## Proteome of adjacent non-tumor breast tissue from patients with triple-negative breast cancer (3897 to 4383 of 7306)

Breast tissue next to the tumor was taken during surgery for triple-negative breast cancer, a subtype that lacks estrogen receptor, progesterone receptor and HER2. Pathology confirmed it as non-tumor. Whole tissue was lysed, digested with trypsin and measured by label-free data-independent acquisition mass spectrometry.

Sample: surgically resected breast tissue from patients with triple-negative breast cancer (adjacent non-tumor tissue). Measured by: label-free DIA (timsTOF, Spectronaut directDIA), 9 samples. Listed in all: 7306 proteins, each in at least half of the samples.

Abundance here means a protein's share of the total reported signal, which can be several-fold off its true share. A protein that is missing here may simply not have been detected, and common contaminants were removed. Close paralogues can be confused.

| gene | amount (ppm) |
| --- | --- |
| IBA57 | 16 |
| ARL2BP | 16 |
| KLNI | 16 |
| SCFD2 | 16 |
| NCS1 | 16 |
| A0A5C2GHB7 | 16 |
| A0A5C2FW50 | 16 |
| RMDN2 | 16 |
| CHMP4B | 16 |
| AARSD1 | 16 |
| PIK3R4 | 16 |
| A0A5C2GIL6 | 16 |
| TRAPPC2L | 16 |
| VPS26C | 16 |
| AMPH | 16 |
| U2SURP | 16 |
| TFAP2A | 16 |
| SPTLC1 | 16 |
| IWS1 | 16 |
| MINPP1 | 16 |
| WDR81 | 16 |
| STC2 | 16 |
| MAN2A1 | 16 |
| SH3PXD2B | 15 |
| ALG1 | 15 |
| PES1 | 15 |
| DERL3 | 15 |
| AP1S1 | 15 |
| MMP7 | 15 |
| CELF2 | 15 |
| SAP18 | 15 |
| IMPDH1 | 15 |
| PCBD2 | 15 |
| LRRC17 | 15 |
| CYBC1 | 15 |
| EIF2D | 15 |
| KDM3B | 15 |
| TBCC | 15 |
| NRBP2 | 15 |
| LARP1 | 15 |
| PARP4 | 15 |
| MRPS9 | 15 |
| CHKB | 15 |
| SEC24B | 15 |
| TAP1 | 15 |
| ALG3 | 15 |
| MAPK9 | 15 |
| COLEC12 | 15 |
| YY1 | 15 |
| FCER1G | 15 |
| A0A7S5EWS4 | 15 |
| PTCD3 | 15 |
| STS | 15 |
| ECHDC2 | 15 |
| CSF1R | 15 |
| TOM1L2 | 15 |
| PEX11B | 15 |
| CD163L1 | 15 |
| INTS15 | 15 |
| COA7 | 15 |
| OSBPL1A | 15 |
| EXOSC6 | 15 |
| FAAH | 15 |
| PLA2G15 | 15 |
| RTF1 | 15 |
| STAT2 | 15 |
| NME7 | 15 |
| GPX7 | 15 |
| RCN2 | 15 |
| BCAT2 | 15 |
| SEC16A | 15 |
| NUBP1 | 15 |
| TTC39C | 15 |
| NT5C2 | 15 |
| NUDT14 | 15 |
| SH3BP1 | 15 |
| GNG5 | 15 |
| RBM12B | 15 |
| IRF3 | 15 |
| TRIM22 | 15 |
| INPP4B | 15 |
| GGACT | 15 |
| POMGNT2 | 15 |
| HMCN1 | 15 |
| KCTD14 | 15 |
| PHYKPL | 15 |
| ATP6V1D | 15 |
| ZNF207 | 15 |
| TBL1XR1 | 15 |
| COL7A1 | 15 |
| SCO1 | 15 |
| CYP27A1 | 15 |
| GSTT1 | 15 |
| DNAJB9 | 15 |
| VAMP5 | 15 |
| DKFZp686O16217 | 15 |
| ARMCX3 | 15 |
| KLHL22 | 15 |
| PROM1 | 15 |
| DCUN1D3 | 15 |
| CLUH | 15 |
| TNS3 | 15 |
| GIMAP7 | 15 |
| A0A5C2G280 | 15 |
| RERG | 15 |
| EPHB3 | 15 |
| SWAP70 | 15 |
| RABGAP1 | 15 |
| NBL1 | 15 |
| DLG1 | 15 |
| CNPY4 | 15 |
| SERPINE2 | 15 |
| PLAC9 | 15 |
| INSR | 15 |
| GIT2 | 15 |
| LTBP4 | 15 |
| A8K3F6 | 15 |
| CD200 | 15 |
| CTSK | 15 |
| BCAS2 | 15 |
| H0YIV9 | 15 |
| ALG2 | 15 |
| GCHFR | 15 |
| VIPAS39 | 15 |
| TSC22D1 | 15 |
| CYRIA | 15 |
| GSK3B | 15 |
| HTATIP2 | 15 |
| LLGL1 | 15 |
| DHRS7B | 15 |
| PTBP3 | 15 |
| PPP1R21 | 15 |
| A0A5C2GE95 | 15 |
| FRYL | 15 |
| MRPL39 | 15 |
| RASA3 | 15 |
| NEDD4 | 15 |
| BBOX1 | 15 |
| IFI30 | 15 |
| NMI | 15 |
| ACBD3 | 15 |
| HLA-DPB1 | 15 |
| HCLS1 | 15 |
| HMBS | 15 |
| RAB25 | 15 |
| MSH2 | 15 |
| CIAO2B | 15 |
| KIF13A | 15 |
| MPG | 15 |
| JAM3 | 15 |
| MAD1L1 | 15 |
| RTF2 | 15 |
| SYTL1 | 15 |
| EEPD1 | 15 |
| A0A7S5EXU5 | 15 |
| NDUFB5 | 15 |
| DDX60 | 15 |
| VCPIP1 | 15 |
| TBC1D13 | 15 |
| METTL13 | 15 |
| PTPRE | 15 |
| CAV2 | 14 |
| PNN | 14 |
| ENPP6 | 14 |
| NCBP1 | 14 |
| TCEA1 | 14 |
| LIMK2 | 14 |
| MPRIP | 14 |
| CTSL | 14 |
| PLPP1 | 14 |
| A0A5C2FVG1 | 14 |
| SRCIN1 | 14 |
| PREB | 14 |
| LRPAP1 | 14 |
| SLPI | 14 |
| DTX3L | 14 |
| PRRC2C | 14 |
| C2orf69 | 14 |
| HBM | 14 |
| ADPRH | 14 |
| NEXN | 14 |
| HYCC1 | 14 |
| USP10 | 14 |
| TJP3 | 14 |
| SUPT5H | 14 |
| TGFBR3 | 14 |
| G3BP2 | 14 |
| ATP6AP2 | 14 |
| PTRH2 | 14 |
| TUBGCP2 | 14 |
| TBC1D23 | 14 |
| A0A5C2G9H2 | 14 |
| RALGAPB | 14 |
| ZC3H15 | 14 |
| TBC1D24 | 14 |
| WFDC2 | 14 |
| TP53RK | 14 |
| ENDOG | 14 |
| RAP2A | 14 |
| A0A7S5EWV6 | 14 |
| ADRM1 | 14 |
| CRNKL1 | 14 |
| CYBA | 14 |
| SRSF5 | 14 |
| NAALAD2 | 14 |
| AIF1L | 14 |
| A0A7S5C3C5 | 14 |
| TRAPPC5 | 14 |
| CLIP2 | 14 |
| UFSP2 | 14 |
| PDLIM2 | 14 |
| GPC6 | 14 |
| GLT8D1 | 14 |
| PCYT1A | 14 |
| DOCK7 | 14 |
| RMND1 | 14 |
| VMA12 | 14 |
| ARFGEF2 | 14 |
| SETD3 | 14 |
| HSPA14 | 14 |
| DLGAP4 | 14 |
| CDK6 | 14 |
| PPFIBP2 | 14 |
| GMPR | 14 |
| WDFY1 | 14 |
| TMBIM6 | 14 |
| FRZB | 14 |
| AGO2 | 14 |
| A0A5C2GST6 | 14 |
| F8W6A0 | 14 |
| PLOD1 | 14 |
| TOMM34 | 14 |
| MTM1 | 14 |
| RRP9 | 14 |
| B3KQ18 | 14 |
| TIAL1 | 14 |
| NDUFAF4 | 14 |
| HID1 | 14 |
| CHAMP1 | 14 |
| UROD | 14 |
| MFF | 14 |
| NDUFS6 | 14 |
| EXOSC2 | 14 |
| TRADD | 14 |
| MYCT1 | 14 |
| A0A5C2FYA5 | 14 |
| STK38L | 14 |
| GOLPH3 | 14 |
| ABRACL | 14 |
| OMD | 14 |
| A0A5C2FYZ3 | 14 |
| PKN2 | 14 |
| SAFB2 | 14 |
| ADI1 | 14 |
| MMS19 | 14 |
| SMNDC1 | 14 |
| TPD52L1 | 14 |
| ITGB3 | 14 |
| CHL1 | 14 |
| MRGBP | 14 |
| DIP2A | 14 |
| TMEM167A | 14 |
| ZMIZ2/ZMIZ1 | 14 |
| NRF1 | 14 |
| VPS52 | 14 |
| A0A5C2GCQ4 | 14 |
| PNKP | 14 |
| PDZD11 | 14 |
| TM7SF2 | 14 |
| CD34 | 14 |
| FAM98A | 14 |
| CCDC124 | 14 |
| MASP1 | 14 |
| TMEM263 | 14 |
| FEN1 | 14 |
| SEL1L | 14 |
| SMDT1 | 14 |
| BLOC1S4 | 14 |
| MED30 | 14 |
| RFC1 | 14 |
| CRADD | 14 |
| ITPRID2 | 14 |
| DPCD | 14 |
| CDKN2AIP | 14 |
| NUP160 | 14 |
| NUP188 | 14 |
| PTDSS2 | 14 |
| KYNU | 14 |
| SF3A2 | 14 |
| MRPL37 | 14 |
| PTGR3 | 14 |
| ZNRD2 | 14 |
| NUP210 | 14 |
| RAB6B | 14 |
| STXBP2 | 14 |
| A0A7S5EX71 | 14 |
| SNTA1 | 14 |
| MAP2K3 | 14 |
| DGKA | 14 |
| OVCA2 | 14 |
| CIAO2A | 14 |
| NXF1 | 14 |
| FMO5 | 14 |
| ERG28 | 14 |
| A0A5C2GK71 | 14 |
| B4DW89 | 14 |
| EIPR1 | 14 |
| XRN1 | 14 |
| CTH | 14 |
| ABR | 14 |
| SYMPK | 14 |
| ADGRA2 | 14 |
| RWDD1 | 14 |
| STON2 | 14 |
| HIP1 | 14 |
| TGFBRAP1 | 14 |
| EHD3 | 14 |
| A0A5C2GCN9 | 14 |
| CMTR1 | 14 |
| COQ5 | 14 |
| VPS33A | 14 |
| EIF5B | 14 |
| MIX23 | 14 |
| ICAM3 | 14 |
| SLC16A7 | 14 |
| RNF20 | 14 |
| CUL1 | 14 |
| AASDHPPT | 14 |
| BORCS6 | 14 |
| RDH16 | 14 |
| COL16A1 | 14 |
| SYVN1 | 14 |
| IKBKB | 14 |
| JMJD7 | 13 |
| PRKAA1 | 13 |
| MYO9B | 13 |
| ZZEF1 | 13 |
| IDH3G | 13 |
| CRLF3 | 13 |
| ND4 | 13 |
| CASP8 | 13 |
| FAM98C | 13 |
| HOOK3 | 13 |
| ARMT1 | 13 |
| PARP9 | 13 |
| ATF7IP | 13 |
| CLASP2 | 13 |
| EXOC1 | 13 |
| KHDRBS3 | 13 |
| PLAAT3 | 13 |
| GRIPAP1 | 13 |
| JAM2 | 13 |
| MRPL40 | 13 |
| LUC7L3 | 13 |
| C1QTNF5 | 13 |
| A0A7S5ETM0 | 13 |
| PHIP | 13 |
| PLEKHF2 | 13 |
| PPP3CB | 13 |
| ACAP1 | 13 |
| FBLIM1 | 13 |
| ITFG1 | 13 |
| MRPL43 | 13 |
| MRPS16 | 13 |
| HEPACAM | 13 |
| PTPRK | 13 |
| FMO3 | 13 |
| TSR2 | 13 |
| RTL8C | 13 |
| GOLGA5 | 13 |
| SNRPF | 13 |
| RNASE2 | 13 |
| A0A5C2GVY5 | 13 |
| SLC25A19 | 13 |
| PGP | 13 |
| STAT5A | 13 |
| A0A5C2GKD9 | 13 |
| GPKOW | 13 |
| CLCN7 | 13 |
| ATP5MJ | 13 |
| ELMOD2 | 13 |
| ITSN2 | 13 |
| CGNL1 | 13 |
| RALGAPA2 | 13 |
| A8K7F2 | 13 |
| B3KP61 | 13 |
| RRM1 | 13 |
| COG3 | 13 |
| A8KAN5 | 13 |
| A0A5C2G688 | 13 |
| EIF4E2 | 13 |
| LCLAT1 | 13 |
| SIRT3 | 13 |
| PPP3R1 | 13 |
| KLC2 | 13 |
| GUCY1A1 | 13 |
| GHDC | 13 |
| METAP1 | 13 |
| DDX27 | 13 |
| ADAM17 | 13 |
| LPAR1 | 13 |
| CNTFR | 13 |
| A8K6A2 | 13 |
| HECA | 13 |
| MRPL13 | 13 |
| PSEN1 | 13 |
| CNOT9 | 13 |
| EXOC8 | 13 |
| CIAO1 | 13 |
| GPR89A/GPR89B | 13 |
| TMEM30A | 13 |
| DMBT1 | 13 |
| CLPTM1L | 13 |
| ATP2A3 | 13 |
| PDS5A | 13 |
| MRPL22 | 13 |
| PKN1 | 13 |
| PRPF31 | 13 |
| NUP214 | 13 |
| POGZ | 13 |
| HMGA1 | 13 |
| RPL37A | 13 |
| PIK3C3 | 13 |
| MPC2 | 13 |
| A0A7S5BXA5 | 13 |
| GTF3C4 | 13 |
| FGD4 | 13 |
| THOC1 | 13 |
| DYNLT1 | 13 |
| ANXA9 | 13 |
| CPB1 | 13 |
| UBXN7 | 13 |
| METTL3 | 13 |
| MMAB | 13 |
| EML1 | 13 |
| TXNIP | 13 |
| HLA-DQB1 | 13 |
| CLIC6 | 13 |
| RBSN | 13 |
| MRPS28 | 13 |
| GPC1 | 13 |
| L2HGDH | 13 |
| NFIC | 13 |
| SNAP29 | 13 |
| MINDY1 | 13 |
| VRK1 | 13 |
| DHX36 | 13 |
| MRPL34 | 13 |
| CDC73 | 13 |
| PPCDC | 13 |
| Q68D34 | 13 |
| CHERP | 13 |
| SH2D4A | 13 |
| CLYBL | 13 |
| FN3K | 13 |
| TAPT1 | 13 |
| SLC12A9 | 13 |
| HBS1L | 13 |
| PLCG1 | 13 |
| A0A7S5C0J8 | 13 |
| MGMT | 13 |
| PLOD2 | 13 |
| IFT25 | 13 |
| ABCC10 | 13 |
| CUEDC1 | 13 |
| POLR2J/POLR2J3 | 13 |
| PLBD1 | 13 |
| PGGHG | 13 |
| SEC62 | 13 |
| MCM7 | 13 |
| HSD17B7 | 13 |
| RBFOX2 | 13 |
| COQ7 | 13 |
| A0A5C2GGG1 | 13 |
| MRPL15 | 13 |
| DDHD2 | 13 |
| NDUFA7 | 13 |
| SF3B5 | 13 |
| PRPH | 13 |
| RPRD1A | 13 |
| GP1BB | 13 |
| A0A5C2FW38 | 13 |
| SDSL | 13 |
| EHBP1 | 13 |
| ATP6AP1 | 13 |
| NUP43 | 13 |
| LRRC1 | 13 |